RAP2B (Ras-related protein Rap-2b), Homo sapiens (entries 1 to 295 of 886)

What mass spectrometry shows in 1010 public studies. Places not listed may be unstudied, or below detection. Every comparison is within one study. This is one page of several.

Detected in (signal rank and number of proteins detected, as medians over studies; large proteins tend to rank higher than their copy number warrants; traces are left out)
* blood: no. 160 of 3400 (1 study)
* microglia: no. 470 of 7200 (1 study)
* iPSC-derived macrophages: no. 440 of 4500 (4 studies, 350 to 1900)
* OV231 cells: no. 570 of 7200 (1 study)
* occipital artery: no. 480 of 4200 (1 study)
* infected red blood cells (Plasmodium falciparum with Homo sapiens): no. 350 of 1900 (1 study)
* red blood cells: no. 210 of 650 (6 studies, 140 to 330)
* temporal artery: no. 540 of 4200 (1 study)
* vertebra bone marrow: no. 630 of 5400 (1 study)
* iPSC-derived microglia: no. 620 of 4800 (4 studies, 78 to 3200)
* monocyte-derived macrophages: no. 660 of 4300 (9 studies, middle half 500 to 840)
* temporal cortex: no. 730 of 4800 (2 studies, 330 to 1100)
* blood platelets: no. 470 of 1900 (3 studies, 430 to 830)
* platelets: no. 610 of 3100 (7 studies, 300 to 1300)
* DKFZ-BT40 cells: no. 860 of 5600 (1 study)
* temporal lobe: no. 710 of 3800 (1 study)
* blood neutrophils: no. 720 of 3900 (8 studies, middle half 540 to 1000)
* MIA PaCa-2 cells: no. 900 of 5600 (10 studies, middle half 560 to 1300)
* brain: no. 840 of 4900 (4 studies, 540 to 2200)
* macrophages: no. 730 of 3600 (2 studies, 640 to 820)
* low-grade serous ovarian cancer cells: no. 720 of 3400 (1 study)
* vertebra: no. 940 of 5700 (1 study)
* BT40 cells: no. 870 of 4600 (1 study)
* Flp-In T-REx 293 cells: no. 1200 of 8300 (1 study)
* circulating osteoprogenitor cells: no. 710 of 2900 (1 study)
* dentate gyrus: no. 920 of 4900 (1 study)
* trigeminal ganglion: no. 640 of 2300 (1 study)
* reticulocytes: no. 460 of 1200 (1 study)
* H441 cells: no. 1200 of 7600 (3 studies, 1000 to 1800)
* SK-HEP-1 cells: no. 830 of 3600 (1 study)
* pelvis bone marrow: no. 1000 of 5500 (1 study)
* neuroblastoma cells: no. 400 of 800 (1 study)
* PEO1 cells: no. 1100 of 6300 (1 study)
* skull bone marrow: no. 960 of 4300 (1 study)
* thoracic aorta: no. 1200 of 6800 (1 study)
* KYSE-270 cells: no. 1300 of 8300 (1 study)
* skin organoid epidermis: no. 1200 of 7100 (1 study)
* induced hepatocytes: no. 1100 of 5900 (1 study)
* proximal tubular epithelial cells: no. 1200 of 6400 (1 study)
* peripheral blood mononuclear cells: no. 1200 of 5900 (5 studies, 590 to 3000)
* HT-1080 cells: no. 1100 of 5000 (5 studies, 730 to 1800)
* OV81.2 cells: no. 1300 of 7200 (1 study)
* N/TERT-1 keratinocytes: no. 1300 of 6900 (1 study)
* occipital cortex: no. 950 of 3800 (1 study)
* hepatocyte-like cells: no. 880 of 3300 (1 study)
* monocyte-derived mature dendritic cells (Homo sapiens with Human alphaherpesvirus 2): no. 970 of 3900 (1 study)
* cerebral cortex: no. 1200 of 5500 (4 studies, 610 to 1800)
* breast: no. 1200 of 5900 (3 studies, 890 to 2200)
* skull: no. 1100 of 5100 (1 study)
* organotypic epidermis: no. 1300 of 6700 (1 study)
* sputum: no. 810 of 2600 (1 study)
* liver sinusoidal endothelial cells: no. 1300 of 6800 (1 study)
* bile duct: no. 1100 of 4600 (1 study)
* chorionic villi: no. 630 of 1500 (1 study)
* monocyte-derived mature dendritic cells (Homo sapiens with Human alphaherpesvirus 1): no. 1000 of 3900 (1 study)
* mature monocyte-derived dendritic cells (Homo sapiens with human herpesvirus 2): no. 1000 of 3800 (1 study)
* mature monocyte-derived dendritic cells (Homo sapiens with human herpesvirus 1): no. 1000 of 3800 (1 study)
* HBLAK cells: no. 810 of 2400 (1 study)
* olfactory bulb: no. 910 of 3000 (2 studies, 630 to 1200)
* keratinocytes: no. 1000 of 4000 (5 studies, 790 to 2500)
* 1411H cells: no. 760 of 2100 (1 study)
* B cells: no. 900 of 2900 (3 studies, 760 to 3400)
* nasal mucosa: no. 1100 of 4000 (1 study)
* parietal cortex: no. 1000 of 3700 (1 study)
* hepatic stellate cells: no. 1400 of 6400 (1 study)
* SU.86.86 cells: no. 1500 of 7900 (1 study)
* teratoma: no. 990 of 3400 (1 study)
* gingival fibroblasts (Homo sapiens with Human alphaherpesvirus 1): no. 1200 of 5200 (1 study)
* monocyte-derived mature dendritic cells: no. 1100 of 3900 (1 study)
* CD8+ CAR-T cells: no. 1400 of 6400 (1 study)
* monocytes: no. 970 of 3100 (2 studies, 600 to 1300)
* gingival epithelial cells: no. 590 of 1100 (1 study)
* mesangial cells: no. 1500 of 6800 (1 study)
* pelvis: no. 1300 of 5400 (1 study)
* intestinal epithelial cell monolayers: no. 1300 of 5500 (1 study)
* gingival crevicular fluid (Homo sapiens with microbial community): no. 890 of 2500 (1 study)
* Calu-3 cells: no. 1600 of 7400 (2 studies, 810 to 2300)
* differentiated neural progenitor cells: no. 1400 of 5900 (1 study)
* HFFF2 cells: no. 1500 of 6700 (1 study)
* mature monocyte-derived dendritic cells: no. 1100 of 3800 (1 study)
* endothelial colony forming cells: no. 1700 of 8300 (1 study)
* blood outgrowth endothelial cells: no. 1700 of 8300 (1 study)
* HMEC-1 cells: no. 1100 of 3300 (1 study)
* iris: no. 980 of 2800 (1 study)
* placenta: no. 830 of 2000 (2 studies, 730 to 940)
* brain endothelial cells: no. 1700 of 8500 (1 study)
* cardiac organoids: no. 1300 of 5000 (2 studies, 640 to 2000)
* iPSC-derived endothelial cells: no. 1600 of 6700 (1 study)
* Hs 578T cells: no. 1400 of 5800 (1 study)
* intervertebral disc: no. 710 of 1400 (1 study)
* KMS-34 cells: no. 1300 of 4700 (1 study)
* DU145 cells: no. 1500 of 6200 (2 studies, 1300 to 1700)
* kidney endothelial cells: no. 1800 of 8500 (1 study)
* RPMI-8226 cells: no. 1500 of 6200 (2 studies, 1100 to 1900)
* dermal fibroblasts: no. 1500 of 5800 (7 studies, 540 to 3800)
* NCI-H292 cells: no. 860 of 2000 (1 study)
* intervertebral disc (Homo sapiens with Mycobacterium tuberculosis): no. 710 of 1400 (1 study)
* aortic endothelial cells: no. 1500 of 6100 (2 studies, 1300 to 1800)
* lung endothelial cells: no. 1800 of 8500 (1 study)
* hippocampus: no. 1200 of 4100 (4 studies, 940 to 3400)
* T cells: no. 1100 of 3500 (4 studies, 790 to 2200)
* cultured adipocytes: no. 1500 of 6000 (1 study)
* HMy2.C1R cells: no. 1700 of 7700 (1 study)
* jejunal enteroids: no. 1600 of 6700 (1 study)
* HPAF-II cells: no. 1400 of 4900 (1 study)
* cardiac endothelial cells: no. 1800 of 8400 (1 study)
* leukemic stem/progenitor cells: no. 1700 of 7800 (1 study)
* HSC-6 cells: no. 1100 of 3200 (1 study)
* HUVEC: no. 1600 of 6500 (5 studies, 1200 to 3700)
* ARPE-19 cells: no. 1800 of 8300 (1 study)
* 3D bone model: no. 1200 of 3300 (1 study)
* umbilical vein endothelial cells: no. 1500 of 5600 (4 studies, 1200 to 2100)
* cultured cancer cells: no. 1900 of 8300 (1 study)
* prostate cancer cells: no. 1700 of 7100 (3 studies, 900 to 1700)
* subcutaneous adipose tissue: no. 1300 of 3900 (3 studies, 990 to 2200)
* adipose tissue mast cells: no. 1100 of 3000 (1 study)
* sonicate fluid: no. 1100 of 2700 (1 study)
* IMR-90 cells: no. 1800 of 7500 (1 study)
* skin mast cells: no. 1100 of 2900 (1 study)
* low-grade serous ovarian carcinoma cell lines: no. 1500 of 5500 (1 study)
* liver endothelial cells: no. 1900 of 8400 (1 study)
* A431 cells: no. 1900 of 7900 (3 studies, 940 to 2300)
* valve interstitial cells: no. 1800 of 7600 (1 study)
* carotid atherosclerotic plaque: no. 1200 of 3000 (2 studies, 1100 to 1200)
* bone marrow reticulocytes: no. 880 of 1700 (1 study)
* CuFi-5 cells: no. 1300 of 3700 (1 study)
* CD8+ T cells: no. 1100 of 2600 (3 studies, 940 to 1600)
* craniopharyngioma: no. 1300 of 3600 (1 study)
* metastatic tumor: no. 970 of 2100 (1 study)
* intermediate monocytes: no. 1400 of 4100 (1 study)
* meninges: no. 1100 of 2800 (2 studies, 1000 to 1300)
* rectal cancer: no. 1400 of 4000 (1 study)
* aortic valve: no. 1300 of 3800 (1 study)
* OECM-1 cells: no. 1800 of 6700 (1 study)
* lung: no. 1400 of 4000 (8 studies, middle half 1000 to 2000)
* T-ALL cells: no. 1900 of 7500 (1 study)
* brown adipocytes: no. 1200 of 3100 (1 study)
* C3A cells: no. 1300 of 3400 (1 study)
* U2OS cells: no. 1600 of 5400 (17 studies, middle half 1400 to 2300)
* H1975 cells: no. 1200 of 3000 (1 study)
* endothelial cells: no. 1500 of 4300 (1 study)
* mural thrombus: no. 930 of 1700 (1 study)
* U-87 MG cells: no. 1900 of 7400 (3 studies, 1100 to 2200)
* trophectoderm-like cells: no. 2100 of 8600 (1 study)
* KM12SM cells: no. 1800 of 6700 (1 study)
* heart: no. 1500 of 4300 (2 studies, 1100 to 1900)
* MCF10A cells: no. 1800 of 6300 (7 studies, 930 to 3900)
* peripheral blood AML blasts: no. 1700 of 5500 (1 study)
* AGS cells: no. 1600 of 5300 (3 studies, 1400 to 2700)
* PC-3 and PC-3M cells: no. 1200 of 2600 (1 study)
* thrombus: no. 1100 of 2300 (1 study)
* 143B cells: no. 1500 of 4500 (1 study)
* meningioma: no. 1100 of 2100 (1 study)
* JSQ-3 cells: no. 1300 of 3300 (1 study)
* KM12C cells: no. 1900 of 6800 (1 study)
* naive B cells: no. 1000 of 1800 (1 study)
* neutrophils: no. 1300 of 3100 (4 studies, 750 to 1900)
* glioblastoma primary cells: no. 1300 of 3200 (1 study)
* mitral valve: no. 1300 of 3000 (1 study)
* dermal microvascular endothelial cells: no. 1900 of 6700 (2 studies, 1400 to 2400)
* Merkel cell carcinoma xenograft tumor (Homo sapiens with Mus musculus): no. 2400 of 11000 (1 study)
* anterior lens capsule: no. 1700 of 5500 (1 study)
* bronchoalveolar lavage fluid: no. 1600 of 4600 (1 study)
* CD4+ CAR-T cells: no. 1700 of 5100 (1 study)
* PC-3 cells: no. 1800 of 5800 (10 studies, middle half 1500 to 1900)
* peripheral blood leukemia cells: no. 1800 of 5600 (3 studies, 1700 to 1800)
* HLE-B3 cells: no. 1600 of 4600 (1 study)
* MDA-MB-231-LM2 cells: no. 1800 of 5600 (1 study)
* OVCAR-3 cells: no. 2200 of 8700 (2 studies, 1400 to 3100)
* VM-Cub-1 cells: no. 1200 of 2400 (1 study)
* frontal cortex: no. 1400 of 3700 (5 studies, 580 to 2600)
* lentoid bodies: no. 2200 of 8700 (1 study)
* synovial fibroblasts: no. 1900 of 6000 (1 study)
* urothelial tumor cells: no. 1500 of 3700 (1 study)
* pleura: no. 1800 of 5500 (1 study)
* ABC-1 cells: no. 1400 of 3300 (1 study)
* brainstem: no. 1500 of 4000 (1 study)
* SW620 cells: no. 2000 of 6800 (3 studies, 1700 to 3500)
* lung tumor: no. 1800 of 5700 (4 studies, 1200 to 1900)
* EA.hy926 cells: no. 2200 of 7900 (2 studies, 2100 to 2300)
* GAMG cells: no. 2100 of 7000 (2 studies, 1700 to 2400)
* bladder cancer cell lines: no. 1700 of 4900 (1 study)
* HaCaT cells: no. 2100 of 7100 (4 studies, 500 to 2200)
* ovarian tumor: no. 2100 of 7300 (3 studies, 1600 to 2300)
* brain microvascular endothelial cells: no. 1700 of 4900 (5 studies, 1600 to 3200)
* TEX cells: no. 2000 of 6800 (1 study)
* hematopoietic stem cells: no. 1500 of 3500 (1 study)
* premotor cortex: no. 1500 of 3700 (1 study)
* thyroid gland: no. 1600 of 4100 (2 studies, 1500 to 1800)
* metastatic pancreatic ductal adenocarcinoma tumor: no. 2100 of 7000 (1 study)
* NCI-H1975 cells: no. 1900 of 5500 (2 studies, 1300 to 2400)
* SCaBER cells: no. 1900 of 5400 (1 study)
* patient-derived tumoroids: no. 2100 of 6600 (1 study)
* myotubes: no. 1800 of 4800 (1 study)
* middle temporal gyrus: no. 1500 of 3200 (1 study)
* primary hepatocytes: no. 1900 of 5400 (2 studies, 1800 to 2000)
* MEL202 R625G-DEG cells: no. 2300 of 7900 (1 study)
* podocytes: no. 1300 of 2400 (1 study)
* 92-1 cells: no. 1400 of 2900 (1 study)
* SET-2 cells: no. 2000 of 5900 (1 study)
* high-grade glioma: no. 1700 of 4600 (1 study)
* gastric tumor tissue immune cells: no. 1000 of 1600 (1 study)
* esophageal epithelium: no. 1300 of 2500 (1 study)
* cardiac fibroblasts: no. 1600 of 3900 (1 study)
* AMO-1 cells: no. 1900 of 5300 (1 study)
* glioblastoma cells: no. 2100 of 6400 (3 studies, 1700 to 2100)
* epidermis: no. 1100 of 1900 (1 study)
* K562 cells: no. 2000 of 6200 (19 studies, middle half 1700 to 2500)
* skin: no. 1500 of 3400 (9 studies, middle half 1200 to 1900)
* Calu-3 cells (Homo sapiens with Severe acute respiratory syndrome coronavirus 2): no. 2200 of 7400 (4 studies, 840 to 2500)
* tumor-associated macrophages: no. 1800 of 4700 (2 studies, 670 to 2900)
* breast tumor: no. 1800 of 4800 (2 studies, 1600 to 2000)
* fibroblasts: no. 2200 of 6800 (5 studies, 1900 to 3800)
* substantia nigra: no. 1900 of 5000 (2 studies, 1300 to 2400)
* appendix: no. 1200 of 2000 (1 study)
* iPSC-derived cardiac cells: no. 2200 of 6800 (1 study)
* midbrain organoids: no. 2100 of 6300 (1 study)
* esophagus: no. 2000 of 5900 (2 studies, 1600 to 2400)
* CHME3 cells: no. 1600 of 3800 (1 study)
* epidermis of skin equivalent: no. 1600 of 3700 (1 study)
* limbal epithelial stem cells: no. 1700 of 4100 (1 study)
* CD4+ T cells: no. 2300 of 7700 (2 studies, 1900 to 2700)
* CD8+ T cell clones: no. 1400 of 2800 (1 study)
* Patu-T cells: no. 1400 of 2800 (1 study)
* HK-2 cells (Homo sapiens with Severe acute respiratory syndrome coronavirus 2): no. 1800 of 4300 (1 study)
* enteroids: no. 2100 of 6300 (1 study)
* bone marrow stromal stem cells: no. 1600 of 3700 (1 study)
* HFF-1 cells: no. 2000 of 5400 (3 studies, 1900 to 2500)
* stratum corneum: no. 1600 of 3500 (1 study)
* oral squamous cell carcinoma: no. 1800 of 4600 (1 study)
* skin fibroblasts: no. 1800 of 4500 (6 studies, 1300 to 3100)
* SK-MEL-2 cells: no. 2200 of 6600 (1 study)
* Panc 10.05 cells: no. 2000 of 5500 (1 study)
* prefrontal cortex: no. 2500 of 8500 (1 study)
* H292 cells: no. 1100 of 1700 (1 study)
* A549-ACE2 cells (Homo sapiens with Severe acute respiratory syndrome-related coronavirus): no. 1900 of 4800 (1 study)
* hepatocytes: no. 2000 of 5200 (2 studies, 1900 to 2000)
* CD4+CCR6+ T cells: no. 1900 of 5000 (1 study)
* HMC3 cells: no. 2400 of 8100 (2 studies, 1700 to 3200)
* Capan-2 cells: no. 1900 of 4900 (1 study)
* H4 cells: no. 2000 of 5100 (1 study)
* placental villi (Homo sapiens with Zika virus): no. 1600 of 3200 (1 study)
* OE19 cells: no. 1600 of 3200 (1 study)
* MOLT-4 cells: no. 2200 of 6100 (1 study)
* urine: no. 1300 of 2200 (3 studies, 960 to 1300)
* SK-MEL-28 cells: no. 2300 of 7000 (2 studies, 1700 to 2900)
* placental villi: no. 1600 of 3200 (1 study)
* luminal progenitor cells: no. 2100 of 5800 (1 study)
* OE33 cells: no. 1900 of 4600 (2 studies, 1800 to 2000)
* RCC4 cells: no. 2200 of 6300 (1 study)
* WM239A cells: no. 2400 of 7200 (1 study)
* neural stem cells: no. 2600 of 8400 (2 studies, 2500 to 2600)
* CD34+ bone marrow cells: no. 1800 of 4100 (1 study)
* SK-MEL-239 cells: no. 1900 of 4700 (1 study)
* amnion: no. 1300 of 2100 (1 study)
* ovary: no. 1700 of 3600 (2 studies, 1500 to 2000)
* MCF7 and T47D cells: no. 2400 of 7400 (1 study)
* iPSC-derived midbrain dopaminergic neurons: no. 2300 of 6800 (2 studies, 2100 to 2600)
* cerebral organoids: no. 2100 of 5400 (7 studies, 1200 to 4400)
* SK-N-SH cells (Homo sapiens with Severe acute respiratory syndrome coronavirus 2): no. 2000 of 4600 (1 study)
* melanoma: no. 2500 of 7300 (3 studies, 1700 to 3000)
* SGBS preadipocytes: no. 1500 of 2600 (1 study)
* H1299 cells: no. 2500 of 7300 (3 studies, 1200 to 4000)
* naive pluripotent stem cells: no. 1900 of 4300 (1 study)
* SKOV3-IP1 cells: no. 2300 of 6300 (1 study)
* Hs 766T cells: no. 1300 of 2100 (1 study)
* SK-MEL-147 cells: no. 2600 of 8000 (1 study)
* colorectal cancer organoids: no. 2300 of 6300 (2 studies, 1400 to 3300)
* jejunal mucosa: no. 2300 of 6400 (1 study)
* urinary bladder: no. 2000 of 4600 (1 study)
* epidermal keratinocytes: no. 1700 of 3400 (2 studies, 740 to 2700)
* SaOS-2 cells: no. 2100 of 5400 (2 studies, 700 to 3600)
* synovial membrane: no. 2400 of 7000 (1 study)
* urothelial tumoroids: no. 1800 of 3800 (1 study)
* femoral artery: no. 1800 of 3600 (1 study)
* MDA-MB-231 cells: no. 2100 of 4900 (28 studies, middle half 1600 to 2800)
* memory T cells: no. 2200 of 5500 (1 study)
* fibroblasts (Homo sapiens with Human betaherpesvirus 5): no. 2500 of 6900 (1 study)
* colon goblet cells: no. 2500 of 6800 (1 study)
* SD-1 cells: no. 2300 of 5700 (1 study)
* pancreatic cancer cells: no. 2400 of 6300 (3 studies, 510 to 4100)
* HaCaT cells (Homo sapiens with Human alphaherpesvirus 1): no. 2300 of 5800 (1 study)
* adrenal gland: no. 2400 of 6300 (3 studies, 1600 to 3700)
* BE(2)-C cells: no. 2600 of 7400 (1 study)
* KGN cells: no. 1900 of 4100 (3 studies, 1900 to 2000)
* U251 cells: no. 2500 of 6600 (2 studies, 1700 to 3200)
* pancreatic stroma: no. 1400 of 2000 (1 study)
* HepG2 cells: no. 2600 of 7200 (15 studies, middle half 2200 to 3200)
* MKN cells: no. 1400 of 2200 (1 study)
* HL-60 cells: no. 2300 of 5700 (3 studies, 2200 to 3300)
* stem cell-derived cerebral organoids: no. 2300 of 5600 (1 study)
* anus: no. 1500 of 2600 (1 study)
* THP-1 macrophages: no. 2100 of 4900 (9 studies, middle half 1200 to 2400)
* CFPAC-1 cells: no. 1400 of 2100 (1 study)
* mobilized peripheral blood CD34+ cells: no. 2800 of 8300 (1 study)